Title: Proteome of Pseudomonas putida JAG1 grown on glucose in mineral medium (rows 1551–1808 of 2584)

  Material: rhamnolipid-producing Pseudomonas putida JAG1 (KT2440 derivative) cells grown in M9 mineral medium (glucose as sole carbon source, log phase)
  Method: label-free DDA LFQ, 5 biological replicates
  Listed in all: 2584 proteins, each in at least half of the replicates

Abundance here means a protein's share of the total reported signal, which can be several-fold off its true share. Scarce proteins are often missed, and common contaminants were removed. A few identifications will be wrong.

  cycH Cytochrome c-type biogenesis protein [A0A140FWM3] — 76 ppm
  kefB-II Glutathione-regulated potassium/H+ antiporter [Q88HP2] — 75 ppm
  PP_0658 Homocysteine S-methyltransferase family protein [Q88Q40] — 75 ppm
  PP_3094 Type VI secretion system lipoprotein TssJ [Q88IA5] — 75 ppm
  PP_0595 Transcriptional regulator, LysR family [Q88Q99] — 75 ppm
  PP_4814 ATP-dependent protease La domain protein [Q88DL1] — 75 ppm
  recC RecBCD enzyme subunit RecC [Q88DZ4] — 75 ppm
  rlmH Ribosomal RNA large subunit methyltransferase H [Q88DL7] — 75 ppm
  PP_0262 Thioesterase putative domain-containing protein [Q88R72] — 74 ppm
  hflX GTPase HflX [Q88DD4] — 74 ppm
  ampD 1,6-anhydro-N-acetylmuramyl-L-alanine amidase AmpD [Q88PQ9] — 74 ppm
  PP_1971 DUF1285 domain-containing protein [Q88LG2] — 74 ppm
  PP_2294 Uncharacterized protein [Q88KJ6] — 73 ppm
  nadD Probable nicotinate-nucleotide adenylyltransferase [Q88DL5] — 73 ppm
  glgA Glycogen synthase [Q88FN9] — 73 ppm
  yeaE Methylglyoxal reductase [Q88I81] — 73 ppm
  recG ATP-dependent DNA helicase RecG [Q88C73] — 73 ppm
  PP_0772 Metallo-beta-lactamase family protein [Q88PS6] — 73 ppm
  pncB Nicotinate phosphoribosyltransferase [Q88DF7] — 72 ppm
  pucL 2-oxo-4-hydroxy-4-carboxy-5-ureidoimidazoline decarboxylase [Q88F12] — 72 ppm
  PP_1980 Acyl-CoA thioesterase [Q88LF3] — 72 ppm
  maa Maltose acetyltransferase [Q88CL7] — 72 ppm
  wbpZ Glycosyl transferase [Q88LX5] — 72 ppm
  PP_4943 Glycosyl transferase [Q88D84] — 72 ppm
  hscB Co-chaperone protein HscB homolog [Q88PK5] — 72 ppm
  mqsA Antitoxin of the type II toxin-antitoxin MqsRA system and DNA-binding transcriptional repressor [Q88F94] — 72 ppm
  PP_2628 Uncharacterized ABC transporter ATP-binding protein HI_1051 [Q88JM1] — 72 ppm
  hupN DNA-binding protein HU, form N [Q88P78] — 72 ppm
  flhF Flagellar biosynthesis protein FlhF [Q88EV9] — 71 ppm
  PP_1958 Uncharacterized protein [Q88LH4] — 71 ppm
  PP_3964 Transposase [Q88FW3] — 71 ppm
  bioC Malonyl-[acyl-carrier protein] O-methyltransferase [Q88QW9] — 71 ppm
  PP_4259 Iron-sulfur cluster-binding protein [Q88F40] — 71 ppm
  PP_5575 DUF1795 domain-containing protein [A0A140FWC6] — 71 ppm
  PP_2379 Cytochrome oxidase biogenesis protein [Q88KB1] — 71 ppm
  PP_5469 SAM-dependent methyltransferase [A0A140FW18] — 71 ppm
  PP_2356 histidine kinase [Q88KD4] — 70 ppm
  PP_2853 Transporter [Q88IZ6] — 70 ppm
  msrB Peptide methionine sulfoxide reductase MsrB [Q88LQ6] — 70 ppm
  PP_3190 Ornithine cyclodeaminase/mu-crystallin family protein [Q88I12] — 70 ppm
  PP_5345 Acetyltransferase, GNAT family [Q88C38] — 70 ppm
  ruvB Holliday junction branch migration complex subunit RuvB [Q88NJ0] — 70 ppm
  soxD Sarcosine oxidase subunit delta [Q88R10] — 70 ppm
  mutS DNA mismatch repair protein MutS [Q88ME7] — 70 ppm
  mgtE Magnesium transporter MgtE [Q88EJ1] — 70 ppm
  ybeY Endoribonuclease YbeY [Q88DN6] — 70 ppm
  PP_3927 Methyltransferase type 12 [Q88FZ9] — 70 ppm
  PP_0423 BPL/LPL catalytic domain-containing protein [Q88QR5] — 70 ppm
  cusF Probable exported copper efflux protein [Q88BZ5] — 70 ppm
  PP_0695 DUF3375 domain-containing protein [Q88Q03] — 70 ppm
  PP_0430 Nitronate monooxygenase domain-containing protein [Q88QQ8] — 70 ppm
  yejA Microcin C transporter-periplasmic binding protein [Q88FF0] — 70 ppm
  PP_4860 Mannose-6-phosphate isomerase [Q88DG5] — 70 ppm
  erpA Iron-sulfur cluster insertion protein ErpA [Q88QQ5] — 70 ppm
  truD tRNA pseudouridine synthase D [Q88MF2] — 70 ppm
  PP_1499 Flavohemoglobin expression-modulating QEGLA motif protein [Q88MS0] — 69 ppm
  PP_2345 PepSY domain-containing protein [Q88KE5] — 69 ppm
  betA Oxygen-dependent choline dehydrogenase [Q88CW6] — 69 ppm
  dctD-I C4-dicarboxylate transport transcriptional regulatory protein [Q88R71] — 69 ppm
  rlpA Endolytic peptidoglycan transglycosylase RlpA [Q88DM1] — 69 ppm
  PP_0692 CreA protein [Q88Q06] — 69 ppm
  PP_4932 D-arabinose 1-dehydrogenase [Q88D95] — 69 ppm
  PP_4163 DUF4892 domain-containing protein [Q88FD5] — 69 ppm
  cbpM Chaperone modulatory protein CbpM [Q88DH8] — 69 ppm
  PP_2447 Peptidase C39 family protein [Q88K45] — 69 ppm
  PP_3088 ImpA N-terminal domain-containing protein [Q88IB1] — 69 ppm
  PP_2002 Enzyme [Q88LD3] — 69 ppm
  mgtA Magnesium-transporting ATPase, P-type 1 [Q88JK4] — 69 ppm
  PP_5173 RND efflux transporter [Q88CK7] — 69 ppm
  hutC Histidine utilization repressor [Q88CZ4] — 68 ppm
  PP_0094 5-nucleotidase [Q88RN5] — 68 ppm
  amiC N-acetylmuramoyl-L-alanine amidase [Q88DD0] — 68 ppm
  mnmE tRNA modification GTPase MnmE [P0A175] — 68 ppm
  ppkB ADP/GDP-polyphosphate phosphotransferase [Q88PY6] — 68 ppm
  PP_5710 Lipoprotein [A0A140FWR3] — 68 ppm
  PP_4293 Nucleoside-specific outer membrane channel protein Tsx [Q88F07] — 68 ppm
  ung Uracil-DNA glycosylase [Q88N05] — 68 ppm
  PP_0907 RND efflux membrane fusion protein-related protein [Q88PE3] — 68 ppm
  tdcG-II L-serine dehydratase [Q88P66] — 68 ppm
  PP_1922 DUF2726 domain-containing protein [Q88LK9] — 67 ppm
  PP_2505 diguanylate cyclase [Q88JY8] — 67 ppm
  PP_1964 dGMP, dTMP, dhydroxyCMP kinase [Q88LG8] — 67 ppm
  mtnA Methylthioribose-1-phosphate isomerase [Q88M09] — 67 ppm
  sspA Stringent starvation protein A [Q88N92] — 67 ppm
  phoQ histidine kinase [Q88NM0] — 67 ppm
  PP_5557 Uncharacterized protein [A0A140FWB0] — 67 ppm
  lrp Leucine-responsive regulatory protein [Q88CB0] — 67 ppm
  PP_2036 4-hydroxy-tetrahydrodipicolinate synthase [Q88L99] — 67 ppm
  PP_1013 histidine kinase [Q88P40] — 66 ppm
  mlaE Intermembrane phospholipid transport system permease protein MlaE [Q88P93] — 66 ppm
  epd D-erythrose 4-phosphate dehydrogenase [Q88D63] — 66 ppm
  greB Transcription elongation factor GreB [Q88KH5] — 66 ppm
  PP_3509 Bleomycin resistance protein [Q88H56] — 66 ppm
  PP_2912 non-specific serine/threonine protein kinase [Q88IT7] — 66 ppm
  PP_0347 Serine/threonine protein kinase [Q88QY7] — 65 ppm
  lysA-I Diaminopimelate decarboxylase [Q88L58] — 65 ppm
  glnG DNA-binding transcriptional regulator NtrC [Q88CY1] — 65 ppm
  PP_1516 RND membrane fusion protein [Q88MQ4] — 65 ppm
  gmhB D-glycero-beta-D-manno-heptose-1,7-bisphosphate 7-phosphatase [Q88RS0] — 65 ppm
  PP_0140 Mce/MlaD domain-containing protein [Q88RI9] — 65 ppm
  PP_5609 Peptide synthetase [A0A140FWG1] — 65 ppm
  PP_5126 HDOD domain-containing protein [Q88CQ4] — 65 ppm
  moaE Molybdopterin synthase catalytic subunit [Q88NB8] — 65 ppm
  PP_5147 Hydrolase, haloacid dehalogenase-like family [Q88CN3] — 65 ppm
  PP_3707 DUF6602 domain-containing protein [Q88GL4] — 65 ppm
  dxr 1-deoxy-D-xylulose 5-phosphate reductoisomerase [Q88MH4] — 65 ppm
  PP_2449 SPOR domain-containing protein [Q88K43] — 64 ppm
  PP_4154 Class 3 aminotransferase [Q88FE3] — 64 ppm
  PP_4961 Lipoprotein [Q88D66] — 64 ppm
  PP_2669 Outer membrane protein [Q88JI0] — 64 ppm
  PP_2010 Cytochrome b561 [Q88LC5] — 64 ppm
  PP_5002 Gamma-butyrobetaine hydroxylase-like N-terminal domain-containing protein [Q88D26] — 64 ppm
  prfA Peptide chain release factor 1 [Q88PW5] — 64 ppm
  PP_5210 Alcohol dehydrogenase, zinc-containing [Q88CH1] — 64 ppm
  PP_0790 Inner membrane protein AmpE [Q88PQ8] — 64 ppm
  dnaQ DNA polymerase III subunit epsilon [Q88FF6] — 64 ppm
  PP_3692 RecF/RecN/SMC N-terminal domain-containing protein [Q88GM9] — 64 ppm
  pvdL Non-ribosomal peptide synthase (Subunit of ferribactin synthase) [Q88F56] — 64 ppm
  PP_3455 Multidrug efflux RND membrane fusion protein [Q88HA5] — 64 ppm
  htpX Protease HtpX [Q88LQ8] — 64 ppm
  PP_2032 ATPase [Q88LA3] — 64 ppm
  mdtA Multidrug efflux transport system-putative membrane fusion protein [Q88GY1] — 64 ppm
  PP_3444 Glyoxalase family protein [Q88HB6] — 64 ppm
  PP_0939 Carbon-nitrogen hydrolase family protein [Q88PB1] — 64 ppm
  PP_1112 MFS transporter [Q88NU2] — 64 ppm
  PP_0594 Transcriptional regulator, TetR family [Q88QA0] — 64 ppm
  PP_0803 Membrane fusion protein (MFP) family protein [Q88PP5] — 63 ppm
  PP_2138 DUF1653 domain-containing protein [Q88L00] — 63 ppm
  PP_4689 Heme/hemin ABC transporter, periplasmic heme/hemin-binding protein [Q88DX9] — 63 ppm
  PP_4836 Copper chaperone PCu(A)C [Q88DI9] — 63 ppm
  kefA Mechanosensitive channel protein, intermediate (Smaller, MscS-like) conductance, K+ efflux [Q88CW3] — 63 ppm
  PP_4396 Flagellar biosynthesis protein FlgN [Q88EQ7] — 63 ppm
  estP Esterase EstP [Q88QS0] — 63 ppm
  ubiC Probable chorismate pyruvate-lyase [Q88C66] — 63 ppm
  PP_2277 Uncharacterized protein [Q88KL3] — 63 ppm
  PP_1660 Sorbitol dehydrogenase [Q88MB4] — 63 ppm
  ccmF Holocytochrome c synthetase [Q88EY0] — 63 ppm
  PP_4988 histidine kinase [Q88D40] — 63 ppm
  PP_0805 Outer membrane efflux protein [Q88PP3] — 63 ppm
  PP_4319 Lipoprotein [Q88EY2] — 63 ppm
  PP_1789 Hydrolase, haloacid dehalogenase-like family [Q88LY7] — 63 ppm
  sctC Sulfur compound ABC transporter-ATP-binding subunit [Q88RA8] — 63 ppm
  PP_5205 EVE domain-containing protein [Q88CH6] — 63 ppm
  PP_2390 Transcriptional regulator, LysR family [Q88KA0] — 63 ppm
  PP_4197 Transcriptional regulator, GntR family [Q88FA1] — 62 ppm
  PP_4503 DNA-binding response regulator [Q88EG2] — 62 ppm
  PP_2213 Acyl-CoA synthetase [Q88KS6] — 62 ppm
  nrdR Transcriptional repressor NrdR [Q88QI0] — 62 ppm
  oprG Outer membrane protein OprG [Q88QI8] — 62 ppm
  PP_3644 Monooxygenase subunit [Q88GS4] — 62 ppm
  PP_4151 Excisionase domain protein [Q88FE6] — 62 ppm
  PP_1161 Lipoprotein [Q88NP6] — 62 ppm
  pcaR Transcription regulatory protein (Pca regulon) [Q88N41] — 62 ppm
  coaE Dephospho-CoA kinase [Q88Q65] — 62 ppm
  dppC Dipeptide ABC transporter-putative membrane subunit [Q88PH0] — 62 ppm
  mrdA-II Peptidoglycan D,D-transpeptidase MrdA [Q88DL8] — 62 ppm
  PP_3466 ABC efflux transporter, permease/ATP-binding protein [Q88H94] — 62 ppm
  opgH Glucans biosynthesis glucosyltransferase H [Q88D04] — 62 ppm
  metI Methionine ABC transporter, permease protein [Q88RL6] — 61 ppm
  mcpP Methyl-accepting chemotaxis protein McpP [Q88IY8] — 61 ppm
  PP_3563 SCP domain-containing protein [Q88H02] — 61 ppm
  PP_5249 Transcriptional regulator, LysR family [Q88CD2] — 61 ppm
  PP_3300 Transcriptional regulator, tetR family [Q88HQ3] — 61 ppm
  glpR DNA-binding transcriptional repressor-GlpR-glycerol-3-phosphate [Q88NX9] — 61 ppm
  PP_2332 Putative ATP-dependent zinc protease domain-containing protein [Q88KF8] — 61 ppm
  PP_4574 VWA domain-containing protein [Q88E92] — 61 ppm
  PP_0020 Uncharacterized protein [Q88RV9] — 61 ppm
  phoR Phosphate regulon sensor protein PhoR [Q88C62] — 61 ppm
  PP_4539 Transcriptional regulator, LysR family [Q88EC7] — 61 ppm
  ycfJ Regulator of flagellation [Q88PL3] — 61 ppm
  sbcB Exodeoxyribonuclease I [Q88N51] — 61 ppm
  djlA DnaJ-like protein DjlA [Q88QT1] — 61 ppm
  cobT Nicotinate-nucleotide--dimethylbenzimidazole phosphoribosyltransferase [Q88M95] — 60 ppm
  PP_3954 C4-dicarboxylate ABC transporter [Q88FX3] — 60 ppm
  thiO Glycine oxidase [Q88Q83] — 60 ppm
  nfrB Bacteriophage N4 receptor, inner membrane subunit [Q88HB2] — 60 ppm
  def2 Peptide deformylase 2 [Q88EA7] — 60 ppm
  dgt Deoxyguanosinetriphosphate triphosphohydrolase-like protein [Q88L33] — 60 ppm
  PP_5144 NRDE family protein [Q88CN6] — 60 ppm
  rlmG Ribosomal RNA large subunit methyltransferase G [Q88E20] — 60 ppm
  ccmG Holocytochrome c synthetase subunit [Q88EY1] — 60 ppm
  PP_1459 CBS domain protein [Q88MV9] — 60 ppm
  sstT Serine/threonine transporter SstT [Q88K49] — 60 ppm
  anmK Anhydro-N-acetylmuramic acid kinase [Q88QQ4] — 60 ppm
  PP_0550 NAD(P)-binding domain-containing protein [Q88QE4] — 60 ppm
  mutL DNA mismatch repair protein MutL [Q88DD1] — 60 ppm
  tesA Acyl-CoA thioesterase I/protease I/lysophospholipase L1 [Q88KH2] — 60 ppm
  gluQ Glutamyl-Q tRNA(Asp) synthetase [Q88DX4] — 60 ppm
  yhjG Uncharacterized protein YhjG [Q88DG8] — 59 ppm
  PP_0599 Paraquat-inducible protein B [Q88Q96] — 59 ppm
  uppS Ditrans,polycis-undecaprenyl-diphosphate synthase ((2E,6E)-farnesyl-diphosphate specific) [Q88MH6] — 59 ppm
  recQ ATP-dependent DNA helicase RecQ [Q88EE9] — 59 ppm
  PP_3367 Serine aminopeptidase S33 domain-containing protein [Q88HJ0] — 59 ppm
  PP_5164 Penicillin amidase family protein [Q88CL6] — 59 ppm
  PP_5644 Uncharacterized protein [A0A140FWJ6] — 59 ppm
  hsdR Type I restriction enzyme EcoAI R protein [Q88DS9] — 59 ppm
  PP_3192 YheO domain-containing protein [Q88I10] — 59 ppm
  yejF Microcin C transporter-ATP binding subunit [Q88FE7] — 59 ppm
  lexA1 LexA repressor 1 [P0A153] — 59 ppm
  PP_1775 Metallo-beta-lactamase family protein [Q88M01] — 59 ppm
  csdA Probable cysteine desulfurase [Q9Z408] — 59 ppm
  mucB Sigma factor AlgU regulatory protein MucB [Q88MY9] — 59 ppm
  PP_1204 Lipoprotein [Q88NK3] — 59 ppm
  PP_5489 Uncharacterized protein [A0A140FW43] — 59 ppm
  PP_2181 Transcriptional regulator, Cro/CI family [Q88KV8] — 59 ppm
  fliG Flagellar motor switch protein FliG [Q88ET5] — 59 ppm
  PP_1412 3-hydroxyisobutyryl-CoA hydrolase [Q88N06] — 59 ppm
  PP_1310 Serine aminopeptidase S33 domain-containing protein [Q88NA2] — 59 ppm
  ybgJ Allophanate hydrolase subunit [Q88E90] — 59 ppm
  PP_4313 Peptidyl-prolyl cis-trans isomerase [Q88EY7] — 58 ppm
  PP_0749 Uncharacterized protein [Q88PU9] — 58 ppm
  czrSA Sensor protein [Q88RU9] — 58 ppm
  gbcB Glycine-betaine dioxygenase subunit [Q88R18] — 58 ppm
  PP_1899 ExbD/TolR family protein [Q88LN0] — 58 ppm
  PP_1721 Phosphoserine phosphatase [Q88M53] — 58 ppm
  PP_4345 Transcriptional regulator, GntR family [Q88EV7] — 58 ppm
  PP_1788 Uncharacterized protein [Q88LY8] — 58 ppm
  exbD Biopolymer transport protein ExbD [Q88C76] — 58 ppm
  PP_3341 Putative nickel-responsive regulator [Q88HL5] — 58 ppm
  PP_2666 Rhodanese domain-containing protein [Q88JI3] — 58 ppm
  allA Ureidoglycolate lyase [P59285] — 58 ppm
  PP_2220 C4-type zinc finger protein, DksA/TraR family [Q88KS0] — 58 ppm
  PP_2700 Glutathione-dependent peroxiredoxin [Q88JE9] — 58 ppm
  puuE Allantoinase [Q88F13] — 57 ppm
  degS Probable periplasmic serine endoprotease DegP-like [Q88NB1] — 57 ppm
  mreC Cell shape-determining protein MreC [Q88PB6] — 57 ppm
  pbpG Periplasmic murein D-alanyl-D-alanine endopeptidase [Q88GD0] — 57 ppm
  PP_0994 RNA polymerase sigma factor [Q88P59] — 57 ppm
  rep ATP-dependent DNA helicase Rep [Q88CB7] — 57 ppm
  aldA Aldehyde dehydrogenase [Q88K06] — 57 ppm
  dedA Conserved inner membrane protein [Q88QF4] — 57 ppm
  tcyP Sodium-cystine symporter [Q88CP9] — 57 ppm
  PP_2552 DOPA decarboxylase [Q88JU5] — 57 ppm
  PP_1517 RND efflux transporter [Q88MQ3] — 57 ppm
  PP_4906 HDOD domain-containing protein [Q88DC1] — 57 ppm
  PP_1057 Transcriptional regulator, PadR family [Q88NZ6] — 57 ppm
  PP_1498 Lipoprotein [Q88MS1] — 57 ppm
  PP_0288 Oxalate/formate antiporter [Q88R46] — 57 ppm
  PP_1146 Lipoprotein [Q88NQ9] — 56 ppm
  PP_4732 Coenzyme Q-binding protein COQ10 START domain-containing protein [Q88DT7] — 56 ppm
  PP_1644 NAD(P)H dehydrogenase (Quinone) [Q88MC9] — 56 ppm
  PP_3404 AB hydrolase-1 domain-containing protein [Q88HF5] — 56 ppm
  maf-1 dTTP/UTP pyrophosphatase [Q88PB4] — 56 ppm
  PP_0891 Lipid/polyisoprenoid-binding YceI-like domain-containing protein [Q88PF9] — 56 ppm
  pdhR Pyruvate dehydrogenase complex repressor [Q88DT5] — 56 ppm
  yheS Of ABC superfamily informational factor: ATP-binding components [Q88RD6] — 56 ppm
  PP_4940 Glycosyltransferase [Q88D87] — 56 ppm
  ttg2E Toluene-tolerance protein [Q88P90] — 56 ppm
  PP_1152 Membrane fusion efflux protein [Q88NQ3] — 56 ppm
  PP_2422 Carboxymuconolactone decarboxylase-like domain-containing protein [Q88K69] — 56 ppm
  PP_3717 Transcriptional regulator, LuxR family [Q88GK4] — 56 ppm
  PP_5526 CopG family transcriptional regulator [A0A140FW80] — 56 ppm
  paaX DNA-binding transcriptional repressor PaaX(Phenylacetyl-CoA) [Q88HR7] — 56 ppm
  PP_3550 Transcriptional regulator EmrR [Q88H15] — 56 ppm
  PP_3506 Magnesium chelatase, subunit ChII [Q88H59] — 56 ppm
  glgE Alpha-1,4-glucan:maltose-1-phosphate maltosyltransferase [Q88FM9] — 56 ppm
  lolC LolC [Q88KY5] — 56 ppm
  aroF-II Phospho-2-dehydro-3-deoxyheptonate aldolase [Q88IB9] — 56 ppm